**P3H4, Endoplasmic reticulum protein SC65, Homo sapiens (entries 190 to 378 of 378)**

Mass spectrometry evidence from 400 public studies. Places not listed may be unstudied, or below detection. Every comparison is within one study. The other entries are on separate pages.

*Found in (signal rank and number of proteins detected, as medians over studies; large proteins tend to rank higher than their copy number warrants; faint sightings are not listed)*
- ovarian clear cell carcinoma cells: rank 3600 of 6100 (1 study)
- KBM-7 cells: rank 4000 of 7500 (1 study)
- A-498 cells: rank 4000 of 7400 (1 study)
- MDA-MB-231 cells: rank 3600 of 6100 (2 studies, 2400 to 4800)
- iPSC-derived cardiomyocytes: rank 3700 of 6400 (4 studies, 1400 to 4200)
- HEK293 Flp-In cells: rank 4300 of 8400 (1 study)
- cancer cell lines: rank 3800 of 6600 (1 study)
- stem cell-derived cerebral organoids: rank 3500 of 5600 (1 study)
- induced pluripotent stem cells: rank 4200 of 7800 (10 studies, middle half 3900 to 4400)
- 22Rv1 cells: rank 3800 of 6300 (4 studies, 2500 to 4500)
- embryonic stem cells: rank 4100 of 7200 (5 studies, 2800 to 4200)
- GP2d cells: rank 3800 of 6200 (1 study)
- T47D cells: rank 3800 of 6400 (2 studies, 3700 to 4000)
- HEK293 cells: rank 4100 of 7300 (21 studies, middle half 3900 to 4600)
- HPAF-II cells: rank 3400 of 4900 (1 study)
- U-87 MG cells: rank 4400 of 7900 (2 studies, 3900 to 4800)
- OV81.2 cells: rank 4200 of 7200 (1 study)
- prostate cancer cells: rank 4500 of 8400 (2 studies, 4100 to 4900)
- synovial membrane: rank 4100 of 7000 (1 study)
- colorectal tumor: rank 4400 of 8000 (2 studies, 2200 to 6600)
- pancreatic stroma: rank 3700 of 5300 (1 study)
- A375R cells: rank 3800 of 5600 (1 study)
- KCNR cells: rank 4700 of 8700 (1 study)
- A549 cells (Homo sapiens with Influenza A virus): rank 4700 of 8800 (2 studies, 4300 to 5100)
- OVCAR-3 cells: rank 4700 of 8700 (2 studies, 4600 to 4800)
- urothelial cells (Homo sapiens with BK polyomavirus): rank 4400 of 7500 (1 study)
- head and neck squamous cell carcinoma tumor: rank 4900 of 9200 (1 study)
- urothelial cells: rank 4400 of 7500 (1 study)
- lung adenocarcinoma cells: rank 4300 of 7100 (2 studies, 3400 to 5200)
- LNCaP AI cells: rank 4200 of 6700 (1 study)
- iPSC-derived midbrain progenitor cells: rank 4200 of 6700 (1 study)
- pancreatic neuroendocrine neoplasm: rank 4300 of 7000 (1 study)
- Ewing sarcoma cells: rank 4400 of 7300 (1 study)
- MCF7 cells: rank 4400 of 7200 (3 studies, 4400 to 5700)
- A549 cells (Homo sapiens with Human adenovirus C serotype 5): rank 3900 of 5600 (1 study)
- Panc-1 cells: rank 4400 of 7200 (4 studies, 2400 to 4800)
- Merkel cell carcinoma xenograft tumor (Homo sapiens with Mus musculus): rank 5400 of 11000 (1 study)
- D283 Med cells: rank 5100 of 9600 (1 study)
- iPSC-derived macrophages: rank 5000 of 9100 (1 study)
- Huh7 cells: rank 4600 of 7600 (7 studies, 3900 to 5100)
- NCI-H1975 cells: rank 4700 of 7900 (1 study)
- SU.86.86 cells: rank 4700 of 7900 (1 study)
- dermal microvascular endothelial cells: rank 4400 of 6700 (2 studies, 4100 to 4700)
- melanoma: rank 4600 of 7400 (2 studies, 4400 to 4900)
- NCI-H2030 cells: rank 4300 of 6200 (1 study)
- HCT116 cells: rank 5000 of 8300 (5 studies, 3900 to 5800)
- 293T cells: rank 4800 of 7600 (1 study)
- SW480 cells: rank 5000 of 8200 (2 studies, 4800 to 5200)
- PC-3 cells: rank 5000 of 8300 (2 studies, 4900 to 5200)
- RKO cells: rank 4800 of 7300 (2 studies)
- cultured cancer cells: rank 5100 of 8300 (1 study)
- 293T cells (Homo sapiens with Severe acute respiratory syndrome coronavirus 2): rank 4800 of 7600 (1 study)
- MCF10A cells: rank 5300 of 8300 (2 studies, 4300 to 6300)
- Huh7 cells (Homo sapiens with Severe acute respiratory syndrome coronavirus 2): rank 5100 of 7600 (1 study)
- lung: rank 5900 of 9800 (2 studies, 5200 to 6700)
- LNCaP cells: rank 5700 of 8800 (1 study)
- iPSC-derived retinal pigment epithelium: rank 5300 of 7600 (1 study)
- SK-MEL-28 cells: rank 6300 of 11000 (1 study)
- SW620 cells: rank 5400 of 7900 (1 study)
- LS180 cells: rank 6400 of 11000 (1 study)
- T-REx-293 cells: rank 5900 of 8900 (1 study)
- MDA-MB-468 cells: rank 6900 of 11000 (1 study)

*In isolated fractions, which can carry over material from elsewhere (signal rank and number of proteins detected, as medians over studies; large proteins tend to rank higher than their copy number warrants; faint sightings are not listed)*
- IMR-90 cells, soluble fraction: rank 570 of 7100 (1 study)
- IMR-90 cells, insoluble fraction: rank 1100 of 7300 (1 study)
- engineered vascular tissue, soluble extract: rank 1400 of 8100 (1 study)
- HEK293T cells, REEP5-positive ER membrane vesicles: rank 1000 of 3700 (1 study)
- glioblastoma cells, mitochondria-associated membranes: rank 1500 of 7500 (1 study)
- fibroblasts, organelles: rank 1800 of 6700 (1 study)
- fibroblasts, organelles (Homo sapiens with Murine respirovirus): rank 1900 of 6700 (1 study)
- engineered vascular tissue, ECM-enriched extract (guanidine): rank 2100 of 7800 (1 study)
- HEK293 cells, mitochondria: rank 2000 of 7000 (2 studies, 1900 to 2000)

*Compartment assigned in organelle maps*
- endoplasmic reticulum: MRC-5 cells, fibroblasts, HFFF2 cells, HEK293 cells, A549 cells

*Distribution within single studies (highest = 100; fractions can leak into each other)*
- soft tissue cancer cell lines 100, central nervous system cancer cell lines 95, biliary tract cancer cell lines 70, endometrium cancer cell lines 68, down to haematopoietic and lymphoid cancer cell lines 13
- BT-549 cells 100, SUM185PE cells 70, HCC1937 cells 69, HCC2157 cells 60, down to MDA-MB-468 cells 32
- hepatic stellate cells 100, liver sinusoidal endothelial cells 34
- foreskin fibroblasts 100, embryoid bodies 48, induced pluripotent stem cells 32
- foreskin fibroblasts 100, embryonic stem cells 42, embryoid bodies 32
- KYSE-270 cells 100, TT cells 42, SU.86.86 cells 24
- iPSC-derived endothelial cells 100, HUVEC 70, induced pluripotent stem cells 18
- SK-N-AS cells 100, HEK293T cells 46, CAL-33 cells 12, Jurkat cells 5
- RPE1 cells 100, U2OS cells 52, HCT116 cells 31, HEK293T cells 30
- SNU-182 cells 100, HuH-6 cells 81, HLF cells 33, HepG2 cells 28, down to PLC/PRF/5 cells 7
- LPS141 cells 100, SK-MEL-147 cells 75, BLM cells 65, NCI-H2030 cells 57, down to NCI-H1975 cells 37
- SNU-182 cells 100, Huh-6 cells 81, HLF cells 32, HepG2 cells 28, down to PLC/PRF/5 cells 7
- astrocytes 100, GIN28 cells 63, GIN8 cells 39, GIN31 cells 35
- fractions of HEK293T cells: REEP5-positive ER membrane vesicles 100, microsomes 22, whole 19
- fractions of HEK293T cells: SEC61b-positive ER membrane vesicles 100, microsomes 20, whole 10

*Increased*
- 6 Gy irradiation (48 h) vs untreated, in PBRM1 knockout cells — human 1BR3-hTERT immortalized fibroblasts — 1.6x (n=2)
- doxycycline-induced EWSR1-FLI1 knockdown vs untreated — human A673 Ewing sarcoma cells with doxycycline-inducible EWSR1-FLI1 shRNA — 5.3x (n=3)
- triple-negative breast tumor vs matched adjacent non-tumor tissue — surgically resected breast tissue from patients with triple-negative breast cancer — 3x (n=9)
- BT-549 triple-negative breast cancer cells vs non-tumorigenic MCF-10A cells — human BT-549 breast cancer cells vs human MCF-10A breast epithelial cells — 3.9x (n=9)
- alpha variant SARS-CoV-2 (7 days) vs not infected — human Calu-3 lung adenocarcinoma cells — 1.4x (n=3)
- STM METTL3 inhibitor vs DMSO — cultured human cells — 1.5x (n=4)
- embryoid bodies vs iPSCs — embryoid bodies differentiated from human hi12 iPSCs vs human hi12 induced pluripotent stem cells — 1.5x (n=3)
- gefitinib-resistant HCC827/GR vs parental HCC827 — human HCC827 lung adenocarcinoma cells — 3.2x (n=3)
- ATP5F1B knockout vs wild type — human HEK293 cells — 1.6x (n=3)
- HBO1 overexpression vs empty vector — human HEK293T cells — quantified only in HBO1 overexpression (n=3)
- chronic heat stress 39 °C for 4 days vs 37 °C, wild type — human HEK293T cells — 1.9x (n=3)
- chronic heat stress 39 °C for 4 days vs 37 °C, Hsp90α knockout — human HEK293T cells — 1.6x (n=3)
- day 60 vs day 5 of maturation, cTnC D65A mutant — human iPSC-derived cardiomyocytes — 80x (n=3)
- iPSC-derived endothelial cells (day 21) vs undifferentiated iPSCs — human iPSC-derived endothelial cells vs human induced pluripotent stem cells — 5.7x (n=3)
- day 17 of differentiation vs day 0 — human induced pluripotent stem cells differentiated into keratinocytes in culture — 3x (n=5)
- day 13 of differentiation vs day 0 iPSCs — human Ff-I01 iPSCs differentiated into hepatocyte-like cells in 2D culture — 1.6x (n=3)
- chronic BRAF-inhibitor resistant vs parental, both DMSO-treated — human K029A melanoma cells — 2.8x (n=3)
- 50 µM forskolin (24 h) vs ethanol solvent control — human KGN granulosa tumor cells — 1.7x (n=3)
- A-83-01 vs no inhibitor, both with TGFb — human LX2 hepatic stellate cells — 1.8x (n=3)
- TGF-β1 (10 days) vs untreated — human MCF10A cells — 1.7x (n=2)
- long-term estrogen deprivation vs parental regular medium — human MCF7 breast cancer cells — 1.6x (n=3)
- ONECUT2 induction with doxycycline vs uninduced — human NCI-H510 small cell lung cancer cells with doxycycline-inducible ONECUT2 — 2.5x (n=4)
- palbociclib alone (enlarged) vs palbociclib plus Torin1 for 6 days — human RPE1 cells arrested in G1 with palbociclib — 1.4x (n=3)

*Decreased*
- ITM2B knockdown vs control — migrasomes purified from human 786-O renal carcinoma cells — 2.1x (n=3)
- prototypic OROV BeAn infection vs mock — brain organoids derived from human induced pluripotent stem cells — 2.4x (n=3)
- SARS-CoV-2 infection (24 h) vs mock — human Calu-3 cells — 1.5x (n=3)
- hESC-macrophage engraftment vs no macrophages, day 3 — engineered cardiac microtissues from human embryonic stem cell-derived cardiomyocytes and fibroblasts — 1.6x (n=7)
- day 43 vs day 0 of differentiation — human cerebral organoids derived from stem cells — 2x (n=4)
- day 70 vs day 0 of differentiation — human cerebral organoids derived from stem cells — 2.5x (n=4)
- day 120 vs day 0 of differentiation — human cerebral organoids derived from stem cells — 2.4x (n=4)
- cortical organoids (IDMA medium) vs undifferentiated iPSCs — 10-week cortical organoids differentiated from human induced pluripotent stem cells vs human induced pluripotent stem cells (UCLiOO017-A-1 line) — quantified only in iPSC (n=3)
- covalent PIN1 inhibitor CL41 vs DMSO — cultured human cells — 2x (n=2)
- covalent PIN1 inhibitor CL71 vs DMSO — cultured human cells — 2x (n=2)
- covalent PIN1 inhibitor CL74 vs DMSO — cultured human cells — 1.5x (n=2)
- Torin vs DMSO — cultured human cells (FamC set) — 1.3x (n=4)
- 14 days of differentiation (PBS) vs undifferentiated — human neural stem cells differentiated in culture for 14 days vs human neural stem cells in culture — 1.9x (n=3)
- 30 days of differentiation vs undifferentiated stem cells — human neocortex-derived neuroepithelial stem cell cultures — 7.6x (n=3)
- 60 days of differentiation vs undifferentiated stem cells — human neocortex-derived neuroepithelial stem cell cultures — 8.4x (n=3)
- 90 days of differentiation vs undifferentiated stem cells — human neocortex-derived neuroepithelial stem cell cultures — 15x (n=3)
- 120 days of differentiation vs undifferentiated stem cells — human neocortex-derived neuroepithelial stem cell cultures — 3.9x (n=2)
- rosiglitazone vs solvent control — adipocytes differentiated in culture from stromal vascular fraction cells of human subcutaneous adipose tissue — 2.2x (n=7)
- embryoid body differentiation vs undifferentiated stem cells — embryoid bodies differentiated from human HS980 embryonic stem cells vs human HS980 embryonic stem cells — 1.3x (n=3)
- CB039 (24 h) vs DMSO — human HCT-116 colon cancer cells — 1.6x (n=4)
- CB093 (24 h) vs DMSO — human HCT-116 colon cancer cells — 1.5x (n=4)
- auxin-induced UPF1 depletion (24 h) vs DMSO — human HCT116 cells with auxin-inducible degron-tagged UPF1 — 1.5x (n=4)
- HA-tagged Orf9b expression vs mock, in TOM70 knockdown cells — human HEK293 cells grown on galactose medium — quantified only in KD mock (n=4)
- BI03058451 (1 µM, 24 h) vs DMSO — human HEK293 cells — 1.3x (n=3)
- hypoxia (1% O2, 1 week) vs normoxia (21% O2) — human HEK293 wild-type cells — 1.7x (n=3)
- elesclomol with CuCl2 vs vehicle (DMSO) — human HT-1080 fibrosarcoma cells — 1.3x (n=3)
- day 1 vs day 0 of neuronal differentiation — H9 human embryonic stem cells differentiating into induced neurons by NGN2 induction — 1.4x (n=2)
- day 4 vs day 0 of neuronal differentiation — H9 human embryonic stem cells differentiating into induced neurons by NGN2 induction — 1.5x (n=2)
- day 6 vs day 0 of neuronal differentiation — H9 human embryonic stem cells differentiating into induced neurons by NGN2 induction — 1.7x (n=2)
- day 8 vs day 0 of neuronal differentiation — H9 human embryonic stem cells differentiating into induced neurons by NGN2 induction — 2x (n=2); this study has 2 more such comparisons
- day 7 of neuronal induction vs undifferentiated iPSCs — human iPSC-derived cells carrying doxycycline-inducible NGN2, cultured feeder-free — 6.6x (n=3)
- day 14 of neuronal induction vs undifferentiated iPSCs — human iPSC-derived cells carrying doxycycline-inducible NGN2, cultured feeder-free — 3.9x (n=3)
- iPSC 201B7 vs parental dermal fibroblasts — human induced pluripotent stem cells 201B7 vs human dermal fibroblasts HDF1388 in culture — 4.7x (n=3)
- day 7 of neuronal differentiation vs undifferentiated iPSCs — human KOLF2.1J iPSCs differentiated into neurons in culture — 5.4x (n=5)
- day 10 of neuronal differentiation vs undifferentiated iPSCs — human KOLF2.1J iPSCs differentiated into neurons in culture — quantified only in day 0 (n=5)
- day 4 of differentiation vs day 0 iPSCs — human Ff-I01 iPSCs differentiated into hepatocyte-like cells in 2D culture — 1.5x (n=2)
- basal-out suspension culture vs Matrigel culture, both in differentiation medium for 6 days — human jejunal enteroids derived from adult stem cells — quantified only in Matrigel enteroids (n=4)
- apical-out suspension culture vs Matrigel culture, both in differentiation medium for 6 days — human jejunal enteroids derived from adult stem cells — quantified only in Matrigel enteroids (n=4)
- erdafitinib-resistant vs parental — human JMSU1 bladder cancer cells — 1.6x (n=3)
- differentiation day 1 (24 h) vs proliferating myoblasts (day -1) — immortalized human KM155C25 skeletal muscle satellite cells — 1.4x (n=3)
- differentiation day 2 (48 h) vs proliferating myoblasts (day -1) — immortalized human KM155C25 skeletal muscle satellite cells — 1.3x (n=3)
- hepatocellular carcinoma vs intrahepatic cholangiocarcinoma on normal liver — fresh-frozen tumour tissue from patients with liver or bile duct cancers — 3.4x (n=6)
- TR-57 (150 nM, 48 h) vs DMSO vehicle — human MDA-MB-231 triple-negative breast cancer cells — 2.1x (n=11)
- PMA vs untreated — human MO3.13 oligodendroglial cell line — 2x (n=3)
- ALKAL2 with lorlatinib vs ALKAL2 alone, 24 h — human NB1 neuroblastoma cells — 1.3x (n=2)
- radioresistant OE33R vs parental radiosensitive OE33P — human OE33 oesophageal adenocarcinoma cells — 2.2x (n=4)
- compound T (48 h) vs DMSO — human PC3 cells — quantified only in PC3 DMSO (n=3)
- enlarged cells vs contact-inhibited cells, both in palbociclib for 6 days — human RPE1 cells arrested in G1 with palbociclib — 1.8x (n=3)
- rosiglitazone vs DMSO (8 days) — in vitro differentiated human SGBS adipocytes — 1.7x (n=3)
- 10 µM TBBPS vs DMSO (8 days) — in vitro differentiated human SGBS adipocytes — 1.5x (n=4)
- differentiated vs undifferentiated, wild type — human SH-SY5Y neuroblastoma cells — 2.2x (n=3)
- MZ1-resistant vs parental — human SUM159 breast cancer cells — 2.4x (n=4)
- SW620 vs SW480 cells — human SW620 colorectal adenocarcinoma cells vs human SW480 colorectal adenocarcinoma cells — 1.6x (n=3)
- CPSF6 knockdown vs non-silencing control, both at 37 °C — human U-2 OS osteosarcoma cells — 1.5x (n=4)
- 32 °C vs 37 °C in non-silencing control cells — human U-2 OS osteosarcoma cells — 1.9x (n=4)
- H2O2 (60 min) vs untreated — chromatin fraction of human U2OS cells — 2.1x (n=4)
- 1 mM glyoxal (48 h) vs untreated — primary human umbilical vein endothelial cells (HUVEC) cultured in vitro — 1.7x (n=4)

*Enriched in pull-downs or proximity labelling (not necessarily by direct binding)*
- sHA1 pull-down vs biotin alone — pull-downs with NeutrAvidin beads from lysates of human bone marrow stromal cells — quantified only in sHA1 (n=5)
- IL-23alpha co-IP vs empty vector, both UV-irradiated — co-immunoprecipitates from transfected human cells — quantified only in IL-23alpha wt UV (n=3)
- nucleosome pull-down vs empty beads — streptavidin-bead pull-downs from human HEK293T cell lysate — 27x (n=3)
- chromatosome (unmodified H1.2) pull-down vs empty beads — streptavidin-bead pull-downs from human HEK293T cell lysate — 12x (n=3)
- GPER1-APEX2 proximity labelling vs APEX2-NES control — streptavidin pull-downs of biotinylated proteins from human HEK293T cells transiently expressing APEX2 fusion proteins — quantified only in GPER1-APEX2 (n=3)
- GPER1-APEX2 with estradiol vs APEX2-NES control — streptavidin pull-downs of biotinylated proteins from human HEK293T cells transiently expressing APEX2 fusion proteins — quantified only in GPER1-APEX2 + E2 (n=3)

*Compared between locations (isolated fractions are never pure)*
- embryonal carcinoma cells vs foreskin fibroblasts — Homo sapiens — quantified only in Fibroblasts (n=3)
- cancer-associated fibroblasts vs cancer cell lines — Homo sapiens — 6.1x higher (n=3)
- cultured fibroblasts vs cultured keratinocytes — Homo sapiens — quantified only in fibroblasts (n=5)
- embryonic stem cells vs foreskin fibroblasts — Homo sapiens — quantified only in Fibroblasts (n=3)
- fibroblasts vs iPSCs — Homo sapiens — 3.2x higher (n=3)
- foreskin fibroblasts vs H9 embryonic stem cells — Homo sapiens — 1.7x higher (n=3)
- foreskin fibroblasts vs HS980 embryonic stem cells — Homo sapiens — 2.4x higher (n=3)
- nuclear vs cytoplasmic fraction, mock-infected — Homo sapiens foreskin fibroblasts — 2.7x lower (n=3)
- immortalized HCMEC/D3 cells vs primary HBMVEC — Homo sapiens — 8.7x lower (n=3)
- hepatic stellate cells vs hepatocytes — Homo sapiens — quantified only in Stellate cells (n=3)
- HUVECs vs iPSCs — Homo sapiens — 3.8x higher (n=3)
- KURAMOCHI vs OVSAHO cells — Homo sapiens — quantified only in KURAMOCHI (n=6)
- KURAMOCHI vs CAOV3 cells — Homo sapiens — 2.5x higher (n=6)
- fibroblast-like synoviocytes vs mesenchymal stromal cells — Homo sapiens — 1.7x lower (n=5)
- extruded nanovesicles vs whole cell lysate — Homo sapiens trophectoderm stem cells — 1.9x lower (n=5)
- extracellular vesicles vs whole cell lysate — Homo sapiens trophectoderm stem cells — 2.7x lower (n=6)